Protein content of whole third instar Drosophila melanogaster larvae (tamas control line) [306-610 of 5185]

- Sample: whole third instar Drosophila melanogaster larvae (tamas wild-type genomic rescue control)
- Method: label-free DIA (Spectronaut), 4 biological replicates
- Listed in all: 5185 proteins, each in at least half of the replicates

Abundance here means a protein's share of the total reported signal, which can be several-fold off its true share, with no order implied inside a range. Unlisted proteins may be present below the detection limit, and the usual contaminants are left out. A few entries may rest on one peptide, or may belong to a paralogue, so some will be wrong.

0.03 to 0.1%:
Gene,Protein
Acadvl,"Very long-chain specific acyl-CoA dehydrogenase, mitochondrial"
Acbp6,"Acyl-CoA binding protein 6, isoform A"
AcCoAS,Acetyl-coenzyme A synthetase
Agbe,"1,4-alpha-glucan branching enzyme"
Agl,Glycogen debranching enzyme
Ahcy,Adenosylhomocysteinase
Ak1,Adenylate kinase 1
Alat,alanine transaminase
Aldh7A1,aldehyde dehydrogenase (NAD(+))
alpha-Spec,Spectrin alpha chain
AMPdeam,AMP deaminase
Apoltp,Apolipoprotein lipid transfer particle
Ar3,BcDNA.GH10614
Aralar,"Electrogenic aspartate/glutamate antiporter Aralar, mitochondrial"
Arf1,ADP-ribosylation factor 1
Atpalpha,Sodium/potassium-transporting ATPase subunit alpha
B52,Serine-arginine protein 55
BcDNA:RE33866,ATP synthase F1 subunit epsilon
ben,Ubiquitin-conjugating enzyme E2 N
BEST:CK00496,"Uncharacterized protein, isoform A"
beta-Spec,Spectrin beta chain
BG:DS00941.11,GH07914p
bic,Transcription factor BTF3
CaBP1,Protein disulfide-isomerase A6 homolog
cathD,Cathepsin D
CCT2,T-complex protein 1 subunit beta
CCT3,T-complex protein 1 subunit gamma
CCT5,T-complex protein 1 subunit epsilon
CCT8,T-complex protein 1 subunit theta
CG15347-RB,LP18071p
CG5839,Aminopeptidase
Chc,Clathrin heavy chain
cib,"Ciboulot, isoform A"
Cmpk,UMP-CMP kinase
COX7A,"Cytochrome c oxidase subunit 7A, mitochondrial"
Cpr64Ad,Cuticular protein 64Ad
Cpr78Cc,Cuticular protein 78Cc
CPT2,Carnitine palmitoyltransferase 2
CREG,"Cellular repressor of E1A-stimulated genes, isoform A"
CT9987,GH07301p
Cth,cystathionine gamma-lyase
CtsB,"Cathepsin B, isoform A"
CtsK1,26-29kD-proteinase
CtsK2,RH39096p
Cyp4e2,Cytochrome P450 4e2
Cyp4p1,Cytochrome P450 4p1
Cyp4s3,Probable cytochrome P450 4s3
Cyp6a2,Cytochrome P450 6a2
Cyp6g1,Cytochrome P450 6g1
Cyp9b2,Cytochrome P450 9b2
Dhpr,Dihydropteridine reductase
Dic1,BcDNA.GH02431
Dip-B,"Dipeptidase B, isoform A"
Dlat,Dihydrolipoamide acetyltransferase component of pyruvate dehydrogenase complex
Dlst,"Dihydrolipoyllysine-residue succinyltransferase component of 2-oxoglutarate dehydrogenase complex, mitochondrial"
Dmel\CG13044,LP19160p
Dmel\CG13047,Cuticle protein 16.5
Dmel\CG13230,RT07901p
Dmel\CG1371,Nodal modulator 3
Dmel\CG13887,Endoplasmic reticulum transmembrane protein
Dmel\CG1532,"Uncharacterized protein, isoform A"
Dmel\CG17109,N-acyl-aliphatic-L-amino acid amidohydrolase
Dmel\CG17597,propanoyl-CoA C-acyltransferase
Dmel\CG18180,Peptidase S1 domain-containing protein
Dmel\CG18858,"Uncharacterized protein, isoform A"
Dmel\CG31198,Aminopeptidase
Dmel\CG34301,GEO11065p1
Dmel\CG5355,Prolyl endopeptidase
Dmel\CG5391,LP04851p
Dmel\CG5793,oxaloacetate tautomerase
Dmel\CG6028,GH23390p
Dmel\CG6180,GH25425p
Dmel\CG8665,10-formyltetrahydrofolate dehydrogenase
Dmel\CG8888,GH26015p
Dmel\CG9331,Glyoxylate reductase/hydroxypyruvate reductase
Dp1,"Dodeca-satellite-binding protein 1, isoform A"
eIF2gamma,Eukaryotic translation initiation factor 2 subunit 3
eIF3m,Eukaryotic translation initiation factor 3 subunit M
Fdh,Alcohol dehydrogenase class-3
Fer1HCH,Ferritin heavy chain
flr,Actin-interacting protein 1
Fum1,fumarate hydratase
Gale,UDP-glucose 4-epimerase
GH07925p,"Short/branched chain specific acyl-CoA dehydrogenase, mitochondrial"
Glt,Glutactin
Glys,Glycogen [starch] synthase
Grp170,Hypoxia up-regulated protein 1
Gs2,Glutamine synthetase 2 cytoplasmic
Gss2,Glutathione synthetase
GstD7,Glutathione S-transferase D7
GstE3,FI01423p
GstO3,Glutathione S transferase O3
hlk,"Hulk, isoform K"
Hn,Protein henna
Hsp23,Heat shock protein 23
Hsp27,Heat shock protein 27
Hsp70Ba/Hsp70Bc/Hsp70Bb/…,Major heat shock 70 kDa protein Ba
hts,Protein hu-li tai shao
Idgf2,Chitinase-like protein Idgf2
Idh3b,Isocitric dehydrogenase subunit beta
Idh3g,"Isocitrate dehydrogenase (NAD(+)) 3 non-catalytic subunit gamma, isoform A"
IM33,"Immune induced molecule 33, isoform A"
Jheh2,Epoxide hydrolase
Jheh3,Epoxide hydrolase
Jwa,PRA1 family protein
l(3)mbn,Protein lethal(3)malignant blood neoplasm 1
L2HGDH,"L-2-hydroxyglutarate dehydrogenase, mitochondrial"
Letm1,Mitochondrial proton/calcium exchanger protein
levy,"Levy, isoform A"
LManV,Alpha-mannosidase
Lsd-1,Lipid storage droplets surface-binding protein 1
MCPH1,"Microcephalin, isoform A"
Men-b,Malic enzyme
Mfe2,Peroxisomal multifunctional enzyme type 2
Mgstl,Microsomal glutathione S-transferase 1
Mlc-c,Myosin-2 essential light chain
Mlp84B,Muscle LIM protein Mlp84B
Mpcp1,"Phosphate carrier protein, mitochondrial"
Mtp,Microsomal triacylglycerol transfer protein
mts,Serine/threonine-protein phosphatase PP2A
Nacalpha,Nascent polypeptide-associated complex subunit alpha
ND-18,"NADH dehydrogenase [ubiquinone] iron-sulfur protein 4, mitochondrial"
ND-42,"NADH dehydrogenase [ubiquinone] 1 alpha subcomplex subunit 10, mitochondrial"
ND-75,"NADH-ubiquinone oxidoreductase 75 kDa subunit, mitochondrial"
ND-PDSW,NADH dehydrogenase [ubiquinone] 1 beta subcomplex subunit 10
NdufA3,NADH dehydrogenase [ubiquinone] 1 alpha subcomplex subunit 3
Neurochondrin,Neurochondrin homolog
Nlp,Nucleoplasmin-like protein
Ntf-2,NTF2-related export protein
Oat,"Ornithine aminotransferase, mitochondrial"
Obp56a,General odorant-binding protein 56a
Ogdh,
ORY,Occludin-Related Y
Ost1,Dolichyl-diphosphooligosaccharide--protein glycosyltransferase subunit 1
P5CDh1,Multifunctional fusion protein
P5CS,Delta-1-pyrroline-5-carboxylate synthase
Paics,Bifunctional phosphoribosylaminoimidazole carboxylase/phosphoribosylaminoimidazole succinocarboxamide synthetase
Past1,"Achaete scute target 1, isoform B"
Pcp,Pupal cuticle protein
Pdha1,Pyruvate dehydrogenase E1 component subunit alpha
Pdhb,"Pyruvate dehydrogenase E1 component subunit beta, mitochondrial"
Pgi,Glucose-6-phosphate isomerase
Pgm1,Phosphoglucomutase 1
Phb1,Prohibitin 1
Phb2,Prohibitin
Prosalpha2,Proteasome subunit alpha type-2
Prosalpha3,Proteasome subunit alpha type-4
Prosalpha5,Proteasome subunit alpha type-5
Prosalpha6,Proteasome subunit alpha type-1
Prx5,Peroxiredoxin-5
Prx6c,1-Cys peroxiredoxin
pug,"C-1-tetrahydrofolate synthase, cytoplasmic"
Pxd,Peroxidase
Rab4,small monomeric GTPase
Reg-2,Rhythmically expressed gene 2 protein
RFeSP,"Cytochrome b-c1 complex subunit Rieske, mitochondrial"
RhoGDI,Rho GDP-dissociation inhibitor 3
roh,"Reduction of Rh1, isoform A"
RpL11,Large ribosomal subunit protein uL5
RpL18,Large ribosomal subunit protein eL18
RpL21,Large ribosomal subunit protein eL21
RpL23,Large ribosomal subunit protein uL14
RpL23A,FI01658p
RpL28,Large ribosomal subunit protein eL28
RpL3,Large ribosomal subunit protein uL3
RpL34b,Large ribosomal subunit protein eL34
RpL35,Large ribosomal subunit protein uL29
RpL6,Large ribosomal subunit protein eL6
RpLP2,Large ribosomal subunit protein P2
Rpn1,26S proteasome non-ATPase regulatory subunit 2
RpS14a/RpS14b,Small ribosomal subunit protein uS11A
RpS16,Small ribosomal subunit protein uS9
RpS21,Small ribosomal subunit protein eS21
RpS23,Small ribosomal subunit protein uS12
RpS26,Small ribosomal subunit protein eS26
RpS27,40S ribosomal protein S27
Rpt1,26S proteasome regulatory subunit 7
Rpt5,26S proteasome regulatory complex subunit p50
Sccpdh2,RH49330p
Scot,"Succinyl-CoA:3-ketoacid-coenzyme A transferase, mitochondrial"
ScpX,Sterol carrier protein 2
SdhA,"Succinate dehydrogenase [ubiquinone] flavoprotein subunit, mitochondrial"
Sec61alpha,DSec61alpha
Sec61beta,Protein transport protein Sec61 subunit beta
Sgs8,Salivary glue protein Sgs-8
sls,Titin
smp-30,Regucalcin
Sod2,"Superoxide dismutase [Mn], mitochondrial"
sqd,RNA-binding protein squid
su(r),Dihydropyrimidine dehydrogenase [NADP(+)]
Taldo,Probable transaldolase
Tep2,CD109 antigen
Tig,Tiggrin
Tina-1,Troponin C-akin-1 protein
Tmem214,AT01533p
Tps1,BcDNA.GH08860
trol,"Terribly reduced optic lobes, isoform AU"
Ugp,UTP--glucose-1-phosphate uridylyltransferase
UQCR-14,Cytochrome b-c1 complex subunit 7
UQCR-Q,Cytochrome b-c1 complex subunit 8
Vajk3,HL02234p
Vap33,"VAMP-associated protein 33kDa, isoform A"
Vha100-2,V-type proton ATPase subunit a
Vha44,V-type proton ATPase subunit C
vkg,"Viking, isoform A"
wal,Electron transfer flavoprotein subunit alpha
zip,"Zipper, isoform C"

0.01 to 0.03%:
Gene,Protein name
ais,Probable ATP-dependent RNA helicase DDX52
Ak3,"GTP:AMP phosphotransferase, mitochondrial"
Akap200,A-kinase anchor protein 200
Aldh-III,Aldehyde dehydrogenase
alien,COP9 signalosome complex subunit 2
alpha-Est7,Carboxylic ester hydrolase
alphaCOP,Coatomer subunit alpha
alt,"Aluminum tubes, isoform G"
Amph,"Amphiphysin, isoform B"
Apt1,palmitoyl-protein hydrolase
Argl,"Argininosuccinate lyase, isoform B"
Arlr,Endoribonuclease Arlr
ATPsynB,"ATP synthase subunit b, mitochondrial"
BcDNA:RH09070,RH09070p
Ccp84Ae,Ccp84Ae
CCT6,Chaperonin containing TCP1 subunit 6
CCT7,T-complex protein 1 subunit eta
cer,Crammer
CG3760,Protein CDV3 homolog
Cnx99A,"Calnexin 99A, isoform A"
Cpr,NADPH--cytochrome P450 reductase
Cpr49Ac,"Cuticular protein 49Ac, isoform C"
Cpr67B,Cuticular protein 67B
CT28495,GH22994p
CtsL1,Cathepsin L1
Cyp12a4,"Probable cytochrome P450 12a4, mitochondrial"
Cyp6w1,Probable cytochrome P450 6w1
Dmel\CG10512,SD05439p1
Dmel\CG11151,GEO07753p1
Dmel\CG4563,RE01528p
Dmel\CG4598,"Enoyl-CoA delta isomerase 1, mitochondrial"
Dmel\CG6178,Luciferin 4-monooxygenase
eff,Ubiquitin-conjugating enzyme E2-17 kDa
eIF2alpha,Eukaryotic translation initiation factor 2 subunit 1
eIF3a,Eukaryotic translation initiation factor 3 subunit A
eIF3f1,Eukaryotic translation initiation factor 3 subunit F-1
eRF1,Eukaryotic peptide chain release factor subunit 1
Etf-QO,Electron transfer flavoprotein-ubiquinone oxidoreductase
FASN2,Fatty acid synthase
flfl,Serine/threonine-protein phosphatase 4 regulatory subunit 3
Galm2,Aldose 1-epimerase
Gasp,"Gasp, isoform A"
glob1,GEO09476p1
grsm,"Granny smith, isoform F"
Grx1,"Glutaredoxin-2, mitochondrial"
GstT1,Glutathione S transferase T1
Hel25E,ATP-dependent RNA helicase WM6
Hibch,"3-hydroxyisobutyryl-CoA hydrolase, mitochondrial"
His3.3A/His3.3B/His3,Histone H3.3A
hoip,NHP2-like protein 1 homolog
Hsp110,"Hsc70Cb, isoform A"
LamC,Lamin-C
Lsd-2,Lipid storage droplets surface-binding protein 2
mRpL12,GM03767p
Msr-110,EN protein binding protein
Mtap,S-methyl-5'-thioadenosine phosphorylase
ND-23,NADH dehydrogenase (ubiquinone) 23 kDa subunit
ND-MWFE,NADH dehydrogenase [ubiquinone] 1 alpha subcomplex subunit 1
ND-SGDH,"NADH dehydrogenase [ubiquinone] 1 beta subcomplex subunit 5, mitochondrial"
NdufV3,NADH:ubiquinone oxidoreductase subunit V3
Npc2g,"Niemann-Pick type C-2g, isoform A"
Nph,GEO09167p1
nrv1,Sodium/potassium-transporting ATPase subunit beta-1
Nup133,Nuclear pore complex protein Nup133
Obsc,Protein Obscurin
Prosalpha7,Proteasome subunit alpha type-3
Prosbeta2,Proteasome subunit beta
Prosbeta6,Proteasome subunit beta type-1
prtp,Thioredoxin domain-containing protein 5 homolog
Rab21,"Rab21, isoform A"
RpL18A,Large ribosomal subunit protein eL20
RpL30,Large ribosomal subunit protein eL30
RpL36,Large ribosomal subunit protein eL36
RpL9,Large ribosomal subunit protein uL6
Rpn2,26S proteasome non-ATPase regulatory subunit 1
Rpn7,26S proteasome non-ATPase regulatory subunit 6
Rpn9,26S proteasome non-ATPase regulatory subunit 13
RpS5a,Small ribosomal subunit protein uS7A
Rpt3,26S proteasome regulatory subunit 6B
Sap-r,BcDNA.GH08312
SdhB,"Succinate dehydrogenase [ubiquinone] iron-sulfur subunit, mitochondrial"
sea,Citrate transport protein
Spase25,Signal peptidase complex subunit 2
Sply,Sphingosine-1-phosphate lyase
Stam,Jak pathway signal transduction adaptor molecule
Sumo,Small ubiquitin-related modifier
Tep4,TEP1-F
ThrRS,threonine--tRNA ligase
TpnC25D,GEO07854p1
TppII,Tripeptidyl-peptidase 2
twr,Signal peptidase complex catalytic subunit SEC11
TyrRS,Tyrosine--tRNA ligase
Uba1,E1 ubiquitin-activating enzyme
UQCR-6.4,GEO11443p1
Uro,Uricase
Vha13,V-type proton ATPase subunit G
Vha36-1,V-type proton ATPase subunit D 1
Vps45,Vacuolar protein sorting-associated protein 45